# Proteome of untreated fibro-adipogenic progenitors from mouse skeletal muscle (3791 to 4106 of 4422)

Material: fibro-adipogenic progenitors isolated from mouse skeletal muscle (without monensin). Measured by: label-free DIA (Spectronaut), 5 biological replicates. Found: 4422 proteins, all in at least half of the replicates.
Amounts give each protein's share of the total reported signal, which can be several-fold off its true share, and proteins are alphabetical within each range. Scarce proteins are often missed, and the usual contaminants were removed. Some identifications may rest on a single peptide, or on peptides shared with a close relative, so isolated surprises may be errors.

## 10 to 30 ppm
• Aatf (Protein AATF) [Q9JKX4]
• Abitram (Protein Abitram) [Q80ZQ9]
• Ablim1 (Actin-binding LIM protein 1) [Q8K4G5]
• Acox3 (Peroxisomal acyl-coenzyme A oxidase 3) [Q9EPL9]
• Acta2 (Actin, aortic smooth muscle) [P62737]
• Adamts5 (A disintegrin and metalloproteinase with thrombospondin motifs 5) [Q9R001]
• Afg2a (ATPase family gene 2 protein homolog A) [Q3UMC0]
• Ak4 (Adenylate kinase 4, mitochondrial) [Q9WUR9]
• Akap1 (A-kinase anchor protein 1, mitochondrial) [O08715]
• Alkbh5 (RNA demethylase ALKBH5) [Q3TSG4]
• Anapc1 (Anaphase-promoting complex subunit 1) [P53995]
• Anapc13 (Anaphase-promoting complex subunit 13) [Q8R034]
• Ankmy2 (Ankyrin repeat and MYND domain-containing protein 2) [Q3TPE9]
• Ankrd13a (Ankyrin repeat domain-containing protein 13A) [Q80UP5]
• Appl2 (DCC-interacting protein 13-beta) [Q8K3G9]
• Arfgef1 (Brefeldin A-inhibited guanine nucleotide-exchange protein 1) [G3X9K3]
• Arhgap29 (Rho GTPase-activating protein 29) [Q8CGF1]
• Arhgef10 (Rho guanine nucleotide exchange factor 10) [Q8C033]
• Arhgef17 (Rho guanine nucleotide exchange factor 17) [Q80U35]
• Arhgef40 (Rho guanine nucleotide exchange factor 40) [Q3UPH7]
• Armc10 (Armadillo repeat-containing protein 10) [Q9D0L7]
• Armc6 (Armadillo repeat-containing protein 6) [Q8BNU0]
• Armcx2 (Armadillo repeat-containing X-linked protein 2) [Q6A058]
• Armt1 (Damage-control phosphatase ARMT1) [A6H630]
• Ascc2 (Activating signal cointegrator 1 complex subunit 2) [Q91WR3]
• Ash2l (Set1/Ash2 histone methyltransferase complex subunit ASH2) [Q91X20]
• Atg4b (Cysteine protease ATG4B) [Q8BGE6]
• Atp11a (Phospholipid-transporting ATPase IH) [P98197]
• Atp11c (Phospholipid-transporting ATPase 11C) [Q9QZW0]
• Atp13a3 (Polyamine-transporting ATPase 13A3) [Q5XF89]
• Atp6ap1 (V-type proton ATPase subunit S1) [Q9R1Q9]
• Atp6v0a2 (V-type proton ATPase 116 kDa subunit a 2) [P15920]
• Atp8b1 (Phospholipid-transporting ATPase IC) [Q148W0]
• Aven (Cell death regulator Aven) [Q9D9K3]
• B3glct (Beta-1,3-glucosyltransferase) [Q8BHT6]
• Bcar1 (Breast cancer anti-estrogen resistance protein 1) [Q61140]
• Bccip (BRCA2 and CDKN1A-interacting protein) [Q9CWI3]
• Bcl10 (B-cell lymphoma/leukemia 10) [Q9Z0H7]
• Bltp3b (Bridge-like lipid transfer protein family member 3B) [A2RSJ4]
• Bmpr1a (Bone morphogenetic protein receptor type-1A) [P36895]
• Brd4 (Bromodomain-containing protein 4) [Q9ESU6]
• Bsdc1 (BSD domain-containing protein 1) [Q80Y55]
• Cachd1 (VWFA and cache domain-containing protein 1) [Q6PDJ1]
• Calcrl (Calcitonin gene-related peptide type 1 receptor) [Q9R1W5]
• Carmil1 (F-actin-uncapping protein LRRC16A) [Q6EDY6]
• Casp7 (Caspase-7) [P97864]
• Cav2 (Caveolin-2) [Q9WVC3]
• Ccdc9 (Coiled-coil domain-containing protein 9) [Q8VC31]
• Ccnb1 (G2/mitotic-specific cyclin-B1) [P24860]
• Cdk11b (Cyclin-dependent kinase 11B) [P24788]
• Cemip2 (Cell surface hyaluronidase) [Q5FWI3]
• Cfap36 (Cilia- and flagella-associated protein 36) [Q8C6E0]
• Champ1 (Chromosome alignment-maintaining phosphoprotein 1) [Q8K327]
• Ciao1 (Probable cytosolic iron-sulfur protein assembly protein CIAO1) [Q99KN2]
• Clstn1 (Calsyntenin-1) [Q9EPL2]
• Cnot10 (CCR4-NOT transcription complex subunit 10) [Q8BH15]
• Cnot11 (CCR4-NOT transcription complex subunit 11) [Q9CWN7]
• Cnp (2',3'-cyclic-nucleotide 3'-phosphodiesterase) [P16330]
• Coa6 (Cytochrome c oxidase assembly factor 6 homolog) [Q8BGD8]
• Cog2 (Conserved oligomeric Golgi complex subunit 2) [Q921L5]
• Cog4 (Conserved oligomeric Golgi complex subunit 4) [Q8R1U1]
• Col15a1 (Collagen alpha-1(XV) chain) [O35206]
• Commd1 (COMM domain-containing protein 1) [Q8K4M5]
• Cpsf2 (Cleavage and polyadenylation specificity factor subunit 2) [O35218]
• Crlf3 (Cytokine receptor-like factor 3) [Q9Z2L7]
• Cryzl1 (Quinone oxidoreductase-like protein 1) [Q921W4]
• Cstf1 (Cleavage stimulation factor subunit 1) [Q99LC2]
• Ctdp1 (RNA polymerase II subunit A C-terminal domain phosphatase) [Q7TSG2]
• Ctu2 (Cytoplasmic tRNA 2-thiolation protein 2) [Q3U308]
• Cwc27 (Spliceosome-associated protein CWC27 homolog) [Q3TKY6]
• Dera (Deoxyribose-phosphate aldolase) [Q91YP3]
• Derl1 (Derlin-1) [Q99J56]
• Dhrs7b (Dehydrogenase/reductase SDR family member 7B) [Q99J47]
• Dhx36 (ATP-dependent DNA/RNA helicase DHX36) [Q8VHK9]
• Dimt1 (Dimethyladenosine transferase) [Q9D0D4]
• Dnaaf10 (Dynein axonemal assembly factor 10) [Q8BGF3]
• Dnaja3 (DnaJ homolog subfamily A member 3, mitochondrial) [Q99M87]
• Dnaja4 (DnaJ homolog subfamily A member 4) [Q9JMC3]
• Dnmt1 (DNA (cytosine-5)-methyltransferase 1) [P13864]
• Dtd1 (D-aminoacyl-tRNA deacylase 1) [Q9DD18]
• Edc3 (Enhancer of mRNA-decapping protein 3) [Q8K2D3]
• Eefsec (Selenocysteine-specific elongation factor) [Q9JHW4]
• Efnb2 (Ephrin-B2) [P52800]
• Egln1 (Egl nine homolog 1) [Q91YE3]
• Elp3 (Elongator complex protein 3) [Q9CZX0]
• Entpd5 (Ectonucleoside triphosphate diphosphohydrolase 5) [Q9WUZ9]
• Eps8 (Epidermal growth factor receptor kinase substrate 8) [Q08509]
• Erbin (Erbin) [Q80TH2]
• Erf (ETS domain-containing transcription factor ERF) [P70459]
• Eri1 (3'-5' exoribonuclease 1) [Q7TMF2]
• Errfi1 (ERBB receptor feedback inhibitor 1) [Q99JZ7]
• Exosc1 (Exosome complex component CSL4) [Q9DAA6]
• Exosc10 (Exosome complex component 10) [P56960]
• Fadd (FAS-associated death domain protein) [Q61160]
• Fads2 (Acyl-CoA 6-desaturase) [Q9Z0R9]
• Fas (Tumor necrosis factor receptor superfamily member 6) [P25446]
• FRRS1 (Ferric-chelate reductase 1) [Q8K385]
• Fto (Alpha-ketoglutarate-dependent dioxygenase FTO) [Q8BGW1]
• Fuom (Fucose mutarotase) [Q8R2K1]
• Gapvd1 (GTPase-activating protein and VPS9 domain-containing protein 1) [Q6PAR5]
• Gcdh (Glutaryl-CoA dehydrogenase, mitochondrial) [Q60759]
• Ggh (Gamma-glutamyl hydrolase) [Q9Z0L8]
• Glrx2 (Glutaredoxin-2, mitochondrial) [Q923X4]
• Gnptg (N-acetylglucosamine-1-phosphotransferase subunit gamma) [Q6S5C2]
• Golga1 (Golgin subfamily A member 1) [Q9CW79]
• Golga4 (Golgin subfamily A member 4) [Q91VW5]
• Gorab (RAB6-interacting golgin) [Q8BRM2]
• Gprc5b (G-protein coupled receptor family C group 5 member B) [Q923Z0]
• Grsf1 (G-rich sequence factor 1) [Q8C5Q4]
• Gsdme (Gasdermin-E) [Q9Z2D3]
• Gtf2e2 (General transcription factor IIE subunit 2) [Q9D902]
• H2bc14/H2bc9/H2bc18/… (Histone H2B type 1-M) [P10854]
• Hacl1 (2-hydroxyacyl-CoA lyase 1) [Q9QXE0]
• Hars2 (Histidine--tRNA ligase, mitochondrial) [Q99KK9]
• Hbs1l (HBS1-like protein) [Q69ZS7]
• Hdac1 (Histone deacetylase 1) [O09106]
• Hectd3 (E3 ubiquitin-protein ligase HECTD3) [Q3U487]
• Hmgn2 (Non-histone chromosomal protein HMG-17) [P09602]
• Ift20 (Intraflagellar transport protein 20 homolog) [Q61025]
• Igsf3 (Immunoglobulin superfamily member 3) [Q6ZQA6]
• Il10rb (Interleukin-10 receptor subunit beta) [Q61190]
• Il1rl2 (Interleukin-1 receptor-like 2) [Q9ERS7]
• Inhba (Inhibin beta A chain) [Q04998]
• Inmt (Indolethylamine N-methyltransferase) [P40936]
• Ints3 (Integrator complex subunit 3) [Q7TPD0]
• Iqsec1 (IQ motif and SEC7 domain-containing protein 1) [Q8R0S2]
• Isg20l2 (Interferon-stimulated 20 kDa exonuclease-like 2) [Q3U1G5]
• Itpr2 (Inositol 1,4,5-trisphosphate-gated calcium channel ITPR2) [Q9Z329]
• Itpr3 (Inositol 1,4,5-trisphosphate-gated calcium channel ITPR3) [P70227]
• Itpripl2 (Inositol 1,4,5-trisphosphate receptor-interacting protein-like 2) [Q3UV16]
• Itsn2 (Intersectin-2) [Q9Z0R6]
• Iws1 (Protein IWS1 homolog) [Q8C1D8]
• Jmjd6 (Bifunctional arginine demethylase and lysyl-hydroxylase JMJD6) [Q9ERI5]
• Junb (Transcription factor JunB) [P09450]
• Kctd10 (BTB/POZ domain-containing adapter for CUL3-mediated RhoA degradation protein 3) [Q922M3]
• Kctd5 (BTB/POZ domain-containing protein KCTD5) [Q8VC57]
• Kdm2a (Lysine-specific demethylase 2A) [P59997]
• Kif3a (Kinesin-like protein KIF3A) [P28741]
• Lancl1 (Glutathione S-transferase LANCL1) [O89112]
• Lancl2 (LanC-like protein 2) [Q9JJK2]
• Lhfpl2 (LHFPL tetraspan subfamily member 2 protein) [Q8BGA2]
• Llph (Protein LLP homolog) [Q9D945]
• Lmbrd2 (G-protein coupled receptor-associated protein LMBRD2) [Q8C561]
• Lpin1 (Phosphatidate phosphatase LPIN1) [Q91ZP3]
• Lrch3 (DISP complex protein LRCH3) [Q8BVU0]
• Lsg1 (Large subunit GTPase 1 homolog) [Q3UM18]
• Lyn (Tyrosine-protein kinase Lyn) [P25911]
• Lyplal1 (Lysophospholipase-like protein 1) [Q3UFF7]
• Maea (E3 ubiquitin-protein transferase MAEA) [Q4VC33]
• Man1a1 (Mannosyl-oligosaccharide 1,2-alpha-mannosidase IA) [P45700]
• Mbd2 (Methyl-CpG-binding domain protein 2) [Q9Z2E1]
• Mcoln1 (Mucolipin-1) [Q99J21]
• Meak7 (MTOR-associated protein MEAK7) [Q8K0P3]
• Mfn1 (Mitofusin-1) [Q811U4]
• Mfn2 (Mitofusin-2) [Q80U63]
• Mgrn1 (E3 ubiquitin-protein ligase MGRN1) [Q9D074]
• Mmp3 (Stromelysin-1) [P28862]
• Morf4l2 (Mortality factor 4-like protein 2) [Q9R0Q4]
• Mrpl37 (Large ribosomal subunit protein mL37) [Q921S7]
• Mrpl50 (Large ribosomal subunit protein mL50) [Q8VDT9]
• Mrps11 (Small ribosomal subunit protein uS11m) [Q9DCA2]
• Mrps34 (Small ribosomal subunit protein mS34) [Q9JIK9]
• Mtres1 (Mitochondrial transcription rescue factor 1) [Q9CQF4]
• Mtx2 (Metaxin-2) [O88441]
• Myh4 (Myosin-4) [Q5SX39]
• Naa11 (N-alpha-acetyltransferase 11) [Q3UX61]
• Naa40 (N-alpha-acetyltransferase 40) [Q8VE10]
• Naf1 (H/ACA ribonucleoprotein complex non-core subunit NAF1) [Q3UMQ8]
• Ncapd2 (Condensin complex subunit 1) [Q8K2Z4]
• Ncaph (Condensin complex subunit 2) [Q8C156]
• Ncbp2 (Nuclear cap-binding protein subunit 2) [Q9CQ49]
• Ncdn (Neurochondrin) [Q9Z0E0]
• Ncor2 (Nuclear receptor corepressor 2) [Q9WU42]
• Ndel1 (Nuclear distribution protein nudE-like 1) [Q9ERR1]
• Nes (Nestin) [Q6P5H2]
• Nfatc4 (Nuclear factor of activated T-cells, cytoplasmic 4) [Q8K120]
• Nfib (Nuclear factor 1 B-type) [P97863]
• Nfix (Nuclear factor 1 X-type) [P70257]
• Nol7 (U3 small nucleolar RNA-associated protein NOL7) [Q9D7Z3]
• Nrcam (Neuronal cell adhesion molecule) [Q810U4]
• Ntn1 (Netrin-1) [O09118]
• Osbpl1a (Oxysterol-binding protein-related protein 1) [Q91XL9]
• Osbpl8 (Oxysterol-binding protein-related protein 8) [B9EJ86]
• Otud7b (OTU domain-containing protein 7B) [B2RUR8]
• Pak1ip1 (p21-activated protein kinase-interacting protein 1) [Q9DCE5]
• Parp12 (Protein mono-ADP-ribosyltransferase PARP12) [Q8BZ20]
• Parp9 (Protein mono-ADP-ribosyltransferase PARP9) [Q8CAS9]
• Pcdh19 (Protocadherin-19) [Q80TF3]
• Pcm1 (Pericentriolar material 1 protein) [Q9R0L6]
• Pcyox1l (Prenylcysteine oxidase 1-like) [Q8C7K6]
• Pdcl (Phosducin-like protein) [Q9DBX2]
• Pde2a (cGMP-dependent 3',5'-cyclic phosphodiesterase) [Q922S4]
• Pds5b (Sister chromatid cohesion protein PDS5 homolog B) [Q4VA53]
• Phf11 (PHD finger protein 11) [A6H5X4]
• Pign (GPI ethanolamine phosphate transferase 1) [Q9R1S3]
• Pik3r1 (Phosphatidylinositol 3-kinase regulatory subunit alpha) [P26450]
• Pkn1 (Serine/threonine-protein kinase N1) [P70268]
• Plaur (Urokinase plasminogen activator surface receptor) [P35456]
• Plxna4 (Plexin-A4) [Q80UG2]
• Pola2 (DNA polymerase alpha subunit B) [P33611]
• Pole3 (DNA polymerase epsilon subunit 3) [Q9JKP7]
• Pom121 (Nuclear envelope pore membrane protein POM 121) [Q8K3Z9]
• Ppp1r10 (Serine/threonine-protein phosphatase 1 regulatory subunit 10) [Q80W00]
• Ppp1r21 (Protein phosphatase 1 regulatory subunit 21) [Q3TDD9]
• Ppp2r5c (Serine/threonine-protein phosphatase 2A 56 kDa regulatory subunit gamma isoform) [Q60996]
• Ppp4r3b (Serine/threonine-protein phosphatase 4 regulatory subunit 3B) [Q922R5]
• Prpf38b (Pre-mRNA-splicing factor 38B) [Q80SY5]
• Ptp4a2 (Protein tyrosine phosphatase type IVA 2) [O70274]
• Ptpn2 (Tyrosine-protein phosphatase non-receptor type 2) [Q06180]
• Ptprj (Receptor-type tyrosine-protein phosphatase eta) [Q64455]
• Pum1 (Pumilio homolog 1) [Q80U78]
• Pus1 (Pseudouridylate synthase 1 homolog) [Q9WU56]
• Pwp2 (Periodic tryptophan protein 2 homolog) [Q8BU03]
• Pxdn (Peroxidasin homolog) [Q3UQ28]
• Q9CYI0 (Protein Njmu-R1)
• Qrich1 (Transcriptional regulator QRICH1) [Q3UA37]
• Ranbp9 (Ran-binding protein 9) [P69566]
• Rars2 (Probable arginine--tRNA ligase, mitochondrial) [Q3U186]
• Rbbp6 (E3 ubiquitin-protein ligase RBBP6) [P97868]
• Rbm28 (RNA-binding protein 28) [Q8CGC6]
• Rbm5 (RNA-binding protein 5) [Q91YE7]
• Rbpj (Recombining binding protein suppressor of hairless) [P31266]
• Rchy1 (RING finger and CHY zinc finger domain-containing protein 1) [Q9CR50]
• Rcor1 (REST corepressor 1) [Q8CFE3]
• Reck (Reversion-inducing cysteine-rich protein with Kazal motifs) [Q9Z0J1]
• Reps1 (RalBP1-associated Eps domain-containing protein 1) [O54916]
• Retreg2 (Reticulophagy regulator 2) [Q6NS82]
• Rfc2 (Replication factor C subunit 2) [Q9WUK4]
• Rfc5 (Replication factor C subunit 5) [Q9D0F6]
• Rhoj (Rho-related GTP-binding protein RhoJ) [Q9ER71]
• Riok3 (Serine/threonine-protein kinase RIO3) [Q9DBU3]
• Rmdn1 (Regulator of microtubule dynamics protein 1) [Q9DCV4]
• Rnase4 (Ribonuclease 4) [Q9JJH1]
• Rnaseh2a (Ribonuclease H2 subunit A) [Q9CWY8]
• Rnaseh2b (Ribonuclease H2 subunit B) [Q80ZV0]
• Rnaset2 (Ribonuclease T2) [Q9CQ01]
• Rnf11 (RING finger protein 11) [Q9QYK7]
• Rnf130 (E3 ubiquitin-protein ligase RNF130) [Q8VEM1]
• Rpe (Ribulose-phosphate 3-epimerase) [Q8VEE0]
• Rpl7l1 (Large ribosomal subunit protein uL30-like 1) [Q9D8M4]
• Rprd1a (Regulation of nuclear pre-mRNA domain-containing protein 1A) [Q8VDS4]
• Saal1 (Protein SAAL1) [Q9D2C2]
• Safb2 (Scaffold attachment factor B2) [Q80YR5]
• Samd9l (Sterile alpha motif domain-containing protein 9-like) [Q69Z37]
• Scara3 (Scavenger receptor class A member 3) [Q8C850]
• Scarf2 (Scavenger receptor class F member 2) [P59222]
• Selenbp1 (Methanethiol oxidase) [P17563]
• Senp3 (Sentrin-specific protease 3) [Q9EP97]
• Slc20a1 (Sodium-dependent phosphate transporter 1) [Q61609]
• Slc6a6 (Sodium- and chloride-dependent taurine transporter) [O35316]
• Smarcc1 (SWI/SNF complex subunit SMARCC1) [P97496]
• Smg7 (Nonsense-mediated mRNA decay factor SMG7) [Q5RJH6]
• Smyd2 (N-lysine methyltransferase SMYD2) [Q8R5A0]
• Spc25 (Kinetochore protein Spc25) [Q3UA16]
• Spcs3 (Signal peptidase complex subunit 3) [Q9D365]
• Spred1 (Sprouty-related, EVH1 domain-containing protein 1) [Q924S8]
• Spry2 (Protein sprouty homolog 2) [Q9QXV8]
• Spry4 (Protein sprouty homolog 4) [Q9WTP2]
• Srek1 (Splicing regulatory glutamine/lysine-rich protein 1) [Q8BZX4]
• Srpx (Sushi-repeat-containing protein SRPX) [Q9R0M3]
• Stat5a (Signal transducer and activator of transcription 5A) [P42230]
• Stat6 (Signal transducer and transcription activator 6) [P52633]
• Stim1 (Stromal interaction molecule 1) [P70302]
• Stk10 (Serine/threonine-protein kinase 10) [O55098]
• Stk25 (Serine/threonine-protein kinase 25) [Q9Z2W1]
• Stk39 (STE20/SPS1-related proline-alanine-rich protein kinase) [Q9Z1W9]
• Syf2 (Pre-mRNA-splicing factor SYF2) [Q9D198]
• Syne3 (Nesprin-3) [Q4FZC9]
• Synj2bp (Synaptojanin-2-binding protein) [Q9D6K5]
• Tacc2 (Transforming acidic coiled-coil-containing protein 2) [Q9JJG0]
• Tbc1d22a (TBC1 domain family member 22A) [Q8R5A6]
• Tfip11 (Tuftelin-interacting protein 11) [Q9ERA6]
• Tgfbi (Transforming growth factor-beta-induced protein ig-h3) [P82198]
• Thoc5 (THO complex subunit 5 homolog) [Q8BKT7]
• Thoc6 (THO complex subunit 6 homolog) [Q5U4D9]
• Thyn1 (Thymocyte nuclear protein 1) [Q91YJ3]
• Tia1 (Cytotoxic granule associated RNA binding protein TIA1) [P52912]
• Tjap1 (Tight junction-associated protein 1) [Q9DCD5]
• Tmem106a (Transmembrane protein 106A) [Q8VC04]
• Tnip1 (TNFAIP3-interacting protein 1) [Q9WUU8]
• Tnpo3 (Transportin-3) [Q6P2B1]
• Top3b (DNA topoisomerase 3-beta-1) [Q9Z321]
• Tor1a (Torsin-1A) [Q9ER39]
• Tor3a (Torsin-3A) [Q9ER38]
• Tox4 (TOX high mobility group box family member 4) [Q8BU11]
• Tp53bp1 (TP53-binding protein 1) [P70399]
• Trappc6b (Trafficking protein particle complex subunit 6B) [Q9D289]
• Trim16 (Tripartite motif-containing protein 16) [Q99PP9]
• Trim3 (Tripartite motif-containing protein 3) [Q9R1R2]
• Trio (Triple functional domain protein) [Q0KL02]
• Trmu (Mitochondrial tRNA-specific 2-thiouridylase 1) [Q9DAT5]
• Tsc2 (Tuberin) [Q61037]
• Tubgcp2 (Gamma-tubulin complex component 2) [Q921G8]
• Tvp23b (Golgi apparatus membrane protein TVP23 homolog B) [Q9D8T4]
• Txnrd2 (Thioredoxin reductase 2, mitochondrial) [Q9JLT4]
• Tyms (Thymidylate synthase) [P07607]
• Ubr1 (E3 ubiquitin-protein ligase UBR1) [O70481]
• Ubxn7 (UBX domain-containing protein 7) [Q6P5G6]
• Uckl1 (Uridine-cytidine kinase-like 1) [Q91YL3]
• Uqcrq (Cytochrome b-c1 complex subunit 8) [Q9CQ69]
• Usp24 (Ubiquitin carboxyl-terminal hydrolase 24) [B1AY13]
• Usp48 (Ubiquitin carboxyl-terminal hydrolase 48) [Q3V0C5]
• Utp3 (Something about silencing protein 10) [Q9JI13]
• Vldlr (Very low-density lipoprotein receptor) [P98156]
• Vps41 (Vacuolar protein sorting-associated protein 41 homolog) [Q5KU39]
• Vti1a (Vesicle transport through interaction with t-SNAREs homolog 1A) [O89116]
• Wdr81 (WD repeat-containing protein 81) [Q5ND34]
• Wtap (Pre-mRNA-splicing regulator WTAP) [Q9ER69]
• Wwp2 (NEDD4-like E3 ubiquitin-protein ligase WWP2) [Q9DBH0]
• Xrcc5 (X-ray repair cross-complementing protein 5) [P27641]
• Xrcc6 (X-ray repair cross-complementing protein 6) [P23475]
• Xrn1 (5'-3' exoribonuclease 1) [P97789]
• Zcchc8 (Zinc finger CCHC domain-containing protein 8) [Q9CYA6]
• Zeb2 (Zinc finger E-box-binding homeobox 2) [Q9R0G7]
• Zswim8 (Zinc finger SWIM domain-containing protein 8) [Q3UHH1]
• Zzef1 (Zinc finger ZZ-type and EF-hand domain-containing protein 1) [Q5SSH7]